== Tinagl1 (Tubulointerstitial nephritis antigen-like), Cricetulus griseus ==

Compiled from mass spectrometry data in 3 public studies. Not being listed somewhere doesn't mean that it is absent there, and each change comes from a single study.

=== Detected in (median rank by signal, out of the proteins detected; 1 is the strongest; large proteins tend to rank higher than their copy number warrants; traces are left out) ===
  CHO-K1GS cells	rank 1100 of 4700 (1 study)
  CHO-K1 cells	rank 2700 of 4400 (1 study)

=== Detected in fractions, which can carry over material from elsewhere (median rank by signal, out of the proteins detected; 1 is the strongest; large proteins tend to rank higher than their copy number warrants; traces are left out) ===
  CHO-K1 cells, microvesicles	rank 7 of 300 (1 study)
  CHO-K1 cells, extracellular vesicles	rank 15 of 280 (1 study)
  CHO cells, culture medium	rank 220 of 1400 (1 study)

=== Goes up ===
  CHO-K1 suspension cells from bioreactor cultures; late death phase vs logarithmic phase: 30-fold (n=2)

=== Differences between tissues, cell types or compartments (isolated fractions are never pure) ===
  Cricetulus griseus CHO-K1 cells; small extracellular vesicles vs soluble host cell protein, late death phase: 4.9-fold higher (n=2)